## PA4827 (Arylamine N-acetyltransferase), Pseudomonas aeruginosa

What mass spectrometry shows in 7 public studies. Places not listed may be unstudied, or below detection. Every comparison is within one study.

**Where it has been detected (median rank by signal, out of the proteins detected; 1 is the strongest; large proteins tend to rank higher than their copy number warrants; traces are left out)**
- cultured cells; no. 1900 of 3800 (4 studies, 940 to 2300)
- cultured cells (Pseudomonas aeruginosa with Pseudomonas phage phiKZ); no. 1600 of 2700 (1 study)
- cultured cells (Pseudomonas aeruginosa with Pseudomonas phage WCHPA-P1); no. 2300 of 3400 (1 study)

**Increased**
- oxaborole-resistant mutant 11 vs wild type [Pseudomonas aeruginosa cultured in LB medium to early stationary phase]: quantified only in Mutant 11 (n=4)